== Pseudomonas aeruginosa PA14_28260 (Uncharacterized protein) ==

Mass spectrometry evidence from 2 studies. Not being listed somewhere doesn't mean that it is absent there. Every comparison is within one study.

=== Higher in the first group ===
* nutrient-replete growth vs 48 h nitrogen starvation, in Pseudomonas aeruginosa UCBPP-PA14 cells in MOPS minimal medium: 5.2x (n=4)

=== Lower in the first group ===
* 6 h vs 1 h of growth, in Pseudomonas aeruginosa PA14 liquid cultures: 2.7x (n=4)
* 10 h vs 1 h of growth, in Pseudomonas aeruginosa PA14 liquid cultures: 3.2x (n=4)